**Plasmodium falciparum PF3D7_0801000 – Plasmodium RESA N-terminal domain-containing protein**

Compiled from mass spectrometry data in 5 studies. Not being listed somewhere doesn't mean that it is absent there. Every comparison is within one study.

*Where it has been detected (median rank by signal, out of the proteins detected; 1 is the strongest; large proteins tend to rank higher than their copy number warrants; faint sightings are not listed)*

- cultured cells	#340 of 3800 (2 studies, 260 to 420)
- cultured cells (Plasmodium falciparum with Homo sapiens)	#390 of 2500 (1 study)
- asexual blood stage (Plasmodium falciparum with Homo sapiens)	#640 of 5900 (1 study)
- gametocytes	#700 of 4300 (1 study)
- stage V gametocytes	#1500 of 2300 (1 study)

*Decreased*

- DPL deletion vs wild type, day 6 [Plasmodium falciparum IGP2 gametocytes in cultured human red blood cells]: 1.5-fold (n=4)